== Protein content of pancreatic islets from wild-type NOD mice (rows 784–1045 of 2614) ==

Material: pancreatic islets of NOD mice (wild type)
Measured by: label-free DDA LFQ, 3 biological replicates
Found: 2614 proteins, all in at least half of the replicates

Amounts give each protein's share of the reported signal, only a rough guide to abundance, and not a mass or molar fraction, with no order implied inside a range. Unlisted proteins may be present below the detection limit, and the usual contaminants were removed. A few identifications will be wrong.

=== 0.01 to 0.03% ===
ATP-binding cassette sub-family D member 3 (Abcd3)
Short-chain specific acyl-CoA dehydrogenase, mitochondrial (Acads)
Very long-chain specific acyl-CoA dehydrogenase, mitochondrial (Acadvl)
Cytoplasmic aconitate hydratase (Aco1)
Low molecular weight phosphotyrosine protein phosphatase (Acp1)
Actin-like protein 6A (Actl6a)
Acireductone dioxygenase (Adi1)
Afadin (Afdn)
Aminoacyl tRNA synthase complex-interacting multifunctional protein 1 (Aimp1)
Delta-1-pyrroline-5-carboxylate synthase (Aldh18a1)
Alpha-aminoadipic semialdehyde dehydrogenase (Aldh7a1)
Annexin A1 (Anxa1)
AP-2 complex subunit beta (Ap2b1)
AP-2 complex subunit mu (Ap2m1)
Acylamino-acid-releasing enzyme (Apeh)
DNA repair nuclease/redox regulator APEX1 (Apex1)
Arginase-1 (Arg1)
Actin-related protein 2/3 complex subunit 1A (Arpc1a)
Actin-related protein 2/3 complex subunit 3 (Arpc3)
Actin-related protein 2/3 complex subunit 5-like protein (Arpc5l)
Adipocyte-related X-chromosome expressed sequence 2 (Arxes2/Arxes1)
Arsenite methyltransferase (As3mt)
Acid ceramidase (Asah1)
Asparagine synthetase [glutamine-hydrolyzing] (Asns)
V-type proton ATPase subunit C 1 (Atp6v1c1)
V-type proton ATPase subunit D (Atp6v1d)
V-type proton ATPase subunit H (Atp6v1h)
B-cell receptor-associated protein 31 (Bcap31)
Serine hydrolase BPHL (Bphl)
Transcription factor BTF3 homolog 4 (Btf3l4)
Carbonic anhydrase 15 (Ca15)
Calpain small subunit 1 (Capns1)
CD63 antigen (Cd63)
Hsp90 co-chaperone Cdc37 (Cdc37)
Centromere protein V (Cenpv)
Chloride intracellular channel protein 4 (Clic4)
ATP-dependent Clp protease proteolytic subunit, mitochondrial (Clpp)
Cytosolic non-specific dipeptidase (Cndp2)
Collagen alpha-1(I) chain (Col1a1)
Cytochrome c oxidase subunit 5A, mitochondrial (Cox5a)
Cleavage and polyadenylation specificity factor subunit 6 (Cpsf6)
Carnitine O-palmitoyltransferase 2, mitochondrial (Cpt2)
Protein CREG1 (Creg1)
Rootletin (Crocc)
Lambda-crystallin homolog (Cryl1)
Quinone oxidoreductase (Cryz)
Cysteine and glycine-rich protein 1 (Csrp1)
Catenin beta-1 (Ctnnb1)
Lysosomal protective protein (Ctsa)
Cathepsin Z (Ctsz)
CYFIP-related Rac1 interactor B (Cyrib)
Death-associated protein 1 (Dap)
m7GpppX diphosphatase (Dcps)
DNA damage-binding protein 1 (Ddb1)
DDRGK domain-containing protein 1 (Ddrgk1)
ATP-dependent RNA helicase DDX1 (Ddx1)
Probable ATP-dependent RNA helicase DDX17 (Ddx17)
ATP-dependent RNA helicase DDX39A (Ddx39a)
ATP-dependent RNA helicase DDX3Y (Ddx3y)
Protein DEK (Dek)
Dehydrogenase/reductase SDR family member 7 (Dhrs7)
ATP-dependent RNA helicase DHX15 (Dhx15)
Dynamin-2 (Dnm2)
Dolichol-phosphate mannosyltransferase subunit 1 (Dpm1)
Cytoplasmic dynein 1 light intermediate chain 1 (Dync1li1)
EF-hand domain-containing protein D2 (Efhd2)
EH domain-containing protein 4 (Ehd4)
Eukaryotic translation initiation factor 3 subunit A (Eif3a)
Eukaryotic translation initiation factor 3 subunit H (Eif3h)
Eukaryotic translation initiation factor 3 subunit I (Eif3i)
Eukaryotic translation initiation factor 3 subunit M (Eif3m)
Eukaryotic translation initiation factor 4E (Eif4e)
Endosome/lysosome-associated apoptosis and autophagy regulator 1 (Elapor1)
ELAV-like protein 1 (Elavl1)
Elongin-B (Elob)
Gamma-enolase (Eno2)
Epithelial cell adhesion molecule (Epcam)
Bifunctional glutamate/proline--tRNA ligase (Eprs1)
ERO1-like protein alpha (Ero1a)
Extended synaptotagmin-1 (Esyt1)
Eukaryotic peptide chain release factor subunit 1 (Etf1)
Phenylalanine--tRNA ligase alpha subunit (Farsa)
Fatty acid synthase (Fasn)
Peptidyl-prolyl cis-trans isomerase FKBP3 (Fkbp3)
Protein flightless-1 homolog (Flii)
Fibronectin type-III domain-containing protein 3A (Fndc3a)
Ras GTPase-activating protein-binding protein 1 (G3bp1)
Galactokinase (Galk1)
Glycine amidinotransferase, mitochondrial (Gatm)
Guanylate-binding protein 2 (Gbp2)
ATPase GET3 (Get3)
Golgi apparatus protein 1 (Glg1)
Glia maturation factor beta (Gmfb)
Guanine nucleotide-binding protein G(q) subunit alpha (Gnaq)
Guanine nucleotide-binding protein G(s) subunit alpha isoforms short (Gnas)
Glucosamine-6-phosphate deaminase 1 (Gnpda1)
N-acetylglucosamine-6-sulfatase (Gns)
Aspartate aminotransferase, cytoplasmic (Got1)
Glutathione peroxidase 3 (Gpx3)
Glyoxylate reductase/hydroxypyruvate reductase (Grhpr)
Glutathione S-transferase Mu 5 (Gstm5)
Maleylacetoacetate isomerase (Gstz1)
H-2 class II histocompatibility antigen, A-Q beta chain (H2-Ab1)
Hydroxyacylglutathione hydrolase, mitochondrial (Hagh)
Histidine--tRNA ligase, cytoplasmic (Hars1)
3-hydroxyisobutyryl-CoA hydrolase, mitochondrial (Hibch)
Signal peptide peptidase (Hm13)
High mobility group nucleosome-binding domain-containing protein 3 (Hmgn3)
High mobility group nucleosome-binding domain-containing protein 5 (Hmgn5)
Heterogeneous nuclear ribonucleoprotein U-like protein 1 (Hnrnpul1)
3-hydroxyacyl-CoA dehydrogenase type-2 (Hsd17b10)
Estradiol 17-beta-dehydrogenase 11 (Hsd17b11)
Heat shock protein 105 kDa (Hsph1)
Putative hydroxypyruvate isomerase (Hyi)
Isoleucine--tRNA ligase, cytoplasmic (Iars1)
Importin-5 (Ipo5)
Immunity-related GTPase family M protein 1 (Irgm1)
Isochorismatase domain-containing protein 1 (Isoc1)
Inosine triphosphate pyrophosphatase (Itpa)
KH domain-containing, RNA-binding, signal transduction-associated protein 1 (Khdrbs1)
GTPase KRas (Kras/Nras/Hras)
LIM and SH3 domain protein 1 (Lasp1)
Lon protease homolog, mitochondrial (Lonp1)
Lymphocyte-specific protein 1 (Lsp1)
Lysophospholipase-like protein 1 (Lyplal1)
Cation-dependent mannose-6-phosphate receptor (M6pr)
Protein mago nashi homolog 2 (Magohb/Magoh)
Microtubule-associated protein 2 (Map2)
Dual specificity mitogen-activated protein kinase kinase 1 (Map2k1)
Microtubule-associated protein RP/EB family member 1 (Mapre1)
S-adenosylmethionine synthase isoform type-1 (Mat1a)
Methylcrotonoyl-CoA carboxylase subunit alpha, mitochondrial (Mccc1)
Methyl-CpG-binding protein 2 (Mecp2)
Methionine aminopeptidase 2 (Metap2)
Transport and Golgi organization protein 1 homolog (Mia3)
Malonyl-CoA decarboxylase, mitochondrial (Mlycd)
Methylmalonyl-CoA mutase, mitochondrial (Mmut)
Mitochondrial amidoxime reducing component 2 (Mtarc2)
Myotrophin (Mtpn)
Myosin-14 (Myh14)
Myosin regulatory light chain 12B (Myl12b/Myl9)
Unconventional myosin-VI (Myo6)
Nicotinamide phosphoribosyltransferase (Nampt)
NADH dehydrogenase [ubiquinone] 1 alpha subcomplex subunit 12 (Ndufa12)
NADH dehydrogenase [ubiquinone] 1 alpha subcomplex subunit 13 (Ndufa13)
Cytochrome c oxidase subunit NDUFA4 (Ndufa4)
NADH dehydrogenase [ubiquinone] 1 beta subcomplex subunit 10 (Ndufb10)
NADH dehydrogenase [ubiquinone] 1 beta subcomplex subunit 9 (Ndufb9)
NADH dehydrogenase [ubiquinone] iron-sulfur protein 3, mitochondrial (Ndufs3)
BOS complex subunit NOMO1 (Nomo1)
Nucleolar protein 56 (Nop56)
NSFL1 cofactor p47 (Nsfl1c)
5'(3')-deoxyribonucleotidase, cytosolic type (Nt5c)
Nuclear migration protein nudC (Nudc)
Oxysterol-binding protein-related protein 8 (Osbpl8)
Succinyl-CoA:3-ketoacid coenzyme A transferase 1, mitochondrial (Oxct1)
Polyadenylate-binding protein 2 (Pabpn1)
Platelet-activating factor acetylhydrolase IB subunit beta (Pafah1b1)
Pterin-4-alpha-carbinolamine dehydratase 2 (Pcbd2)
Propionyl-CoA carboxylase beta chain, mitochondrial (Pccb)
28 kDa heat- and acid-stable phosphoprotein (Pdap1)
Programmed cell death protein 5 (Pdcd5)
Pyridoxal-dependent decarboxylase domain-containing protein 1 (Pdxdc1)
Pyridoxal kinase (Pdxk)
Proenkephalin-B (Pdyn)
6-phosphogluconolactonase (Pgls)
Phosphoglucomutase-1 (Pgm1)
Phosphopentomutase (Pgm2)
14 kDa phosphohistidine phosphatase (Phpt1)
Phospholipase B-like 1 (Plbd1)
Protein phosphatase methylesterase 1 (Ppme1)
Guanine nucleotide-exchange factor SEC12 (Preb)
cAMP-dependent protein kinase catalytic subunit beta (Prkacb)
cAMP-dependent protein kinase type II-beta regulatory subunit (Prkar2b)
Protein PRRC1 (Prrc1)
PC4 and SFRS1-interacting protein (Psip1)
Proteasome subunit alpha type-2 (Psma2)
Proteasome subunit beta type-5 (Psmb5)
Proteasome subunit beta type-9 (Psmb9)
26S proteasome regulatory subunit 6B (Psmc4)
26S proteasome regulatory subunit 8 (Psmc5)
26S proteasome non-ATPase regulatory subunit 13 (Psmd13)
26S proteasome non-ATPase regulatory subunit 3 (Psmd3)
26S proteasome non-ATPase regulatory subunit 6 (Psmd6)
26S proteasome non-ATPase regulatory subunit 8 (Psmd8)
Ras-related protein Rab-21 (Rab21)
Ras-related protein Rab-3B (Rab3b)
Ras-related protein Rab-5A (Rab5a)
Arginine--tRNA ligase, cytoplasmic (Rars1)
Histone-binding protein RBBP4 (Rbbp4)
Retinol-binding protein 4 (Rbp4)
Reticulocalbin-2 (Rcn2)
Radixin (Rdx)
Aminopeptidase B (Rnpep)
RuvB-like 1 (Ruvbl1)
RWD domain-containing protein 1 (Rwdd1)
Deoxynucleoside triphosphate triphosphohydrolase SAMHD1 (Samhd1)
Secretory carrier-associated membrane protein 1 (Scamp1)
Sec1 family domain-containing protein 1 (Scfd1)
Selenocysteine lyase (Scly)
Sterol carrier protein 2 (Scp2)
Secernin-1 (Scrn1)
Epimerase family protein SDR39U1 (Sdr39u1)
Signal peptidase complex catalytic subunit SEC11A (Sec11a)
SEC23-interacting protein (Sec23ip)
Translocation protein SEC62 (Sec62)
Selenoprotein F (Selenof)
O-phosphoseryl-tRNA(Sec) selenium transferase (Sepsecs)
Septin-11 (Septin11)
Septin-2 (Septin2)
Serpin B6 (Serpinb6)
Serpin I2 (Serpini2)
Mitochondrial 2-oxoglutarate/malate carrier protein (Slc25a11)
Solute carrier family 38 member 10 (Slc38a10)
U1 small nuclear ribonucleoprotein A (Snrpa)
Small nuclear ribonucleoprotein-associated protein B (Snrpb/Snrpn)
Small nuclear ribonucleoprotein Sm D3 (Snrpd3)
Sorting nexin-5 (Snx5)
Sorbin and SH3 domain-containing protein 2 (Sorbs2)
Sorbitol dehydrogenase (Sord)
Sepiapterin reductase (Spr)
Spectrin beta chain, non-erythrocytic 1 (Sptbn1)
Signal recognition particle subunit SRP68 (Srp68)
Signal recognition particle 9 kDa protein (Srp9)
Signal recognition particle receptor subunit beta (Srprb)
Serine/arginine-rich splicing factor 6 (Srsf6)
Lupus La protein homolog (Ssb)
Sulfite oxidase, mitochondrial (Suox)
Surfeit locus protein 4 (Surf4)
Syncollin (Sycn)
Threonine--tRNA ligase 1, cytoplasmic (Tars1)
Transcription elongation factor A protein-like 5 (Tceal5/Tceal3)
Very-long-chain enoyl-CoA reductase (Tecr)
Protein-glutamine gamma-glutamyltransferase 2 (Tgm2)
T-cell-specific guanine nucleotide triphosphate-binding protein 1 (Tgtp1/Tgtp2)
Nucleolysin TIAR (Tial1)
Talin-1 (Tln1)
Transmembrane 9 superfamily member 2 (Tm9sf2)
Transmembrane 9 superfamily member 4 (Tm9sf4)
Transmembrane emp24 domain-containing protein 11 (Tmed11)
Transmembrane emp24 domain-containing protein 5 (Tmed5)
Transportin-1 (Tnpo1)
Toll-interacting protein (Tollip)
Tropomyosin alpha-1 chain (Tpm1)
Tripeptidyl-peptidase 1 (Tpp1)
Transcription intermediary factor 1-beta (Trim28)
Tubulin beta-6 chain (Tubb6)
Twinfilin-1 (Twf1)
Thioredoxin domain-containing protein 12 (Txndc12)
SUMO-activating enzyme subunit 2 (Uba2)
Ubiquilin-2 (Ubqln2)
Ubiquitin-fold modifier-conjugating enzyme 1 (Ufc1)
Cytochrome b-c1 complex subunit Rieske, mitochondrial (Uqcrfs1)
Cytochrome b-c1 complex subunit 6, mitochondrial (Uqcrh)
Ubiquitin carboxyl-terminal hydrolase 5 (Usp5)
Vesicle-associated membrane protein 3 (Vamp3/Vamp2)
Valine--tRNA ligase (Vars1)
Vinculin (Vcl)
Wolframin (Wfs1)
Exportin-1 (Xpo1)
Tyrosine--tRNA ligase, cytoplasmic (Yars1)
BUB3-interacting and GLEBS motif-containing protein ZNF207 (Znf207)